Protein YIP (At3g05280), Arabidopsis thaliana

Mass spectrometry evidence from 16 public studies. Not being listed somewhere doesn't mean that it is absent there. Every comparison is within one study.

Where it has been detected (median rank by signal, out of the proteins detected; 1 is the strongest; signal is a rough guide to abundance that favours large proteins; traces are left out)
* rosette | no. 1900 of 4600 (2 studies, 1800 to 2000)
* shoot | no. 2700 of 6100 (2 studies, 1300 to 4000)
* root | no. 3100 of 7600 (3 studies, 2200 to 4000)
* seedling | no. 2600 of 4800 (4 studies, 2200 to 4100)
* mature pollen | no. 2400 of 3700 (1 study)
* seed | no. 3700 of 7800 (1 study)
* cell suspension culture | no. 3200 of 4800 (1 study)
* whole plant | no. 4400 of 6300 (3 studies, 2300 to 4400)

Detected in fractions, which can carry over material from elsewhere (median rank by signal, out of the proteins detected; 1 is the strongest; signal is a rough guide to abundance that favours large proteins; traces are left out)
* cultured cells, clathrin-coated vesicles | no. 250 of 3400 (1 study)
* seed, monosomes | no. 1200 of 6300 (1 study)